MSMEG_3234, Integral membrane protein, Mycolicibacterium smegmatis

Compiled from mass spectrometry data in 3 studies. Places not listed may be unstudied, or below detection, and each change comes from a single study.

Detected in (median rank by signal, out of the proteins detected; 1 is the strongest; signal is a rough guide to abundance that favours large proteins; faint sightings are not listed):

  cultured cells	#1300 of 3600 (3 studies, 270 to 1700)

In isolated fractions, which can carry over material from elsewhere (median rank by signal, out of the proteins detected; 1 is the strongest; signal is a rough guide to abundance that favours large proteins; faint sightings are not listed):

  cultured cells, ribosomes	#230 of 3100 (1 study)

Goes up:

  Mycolicibacterium smegmatis MC2 155 cultures grown in 7H9 medium | heat shock 45 °C for 3 h vs 37 °C, wild type | 1.6x (n=3)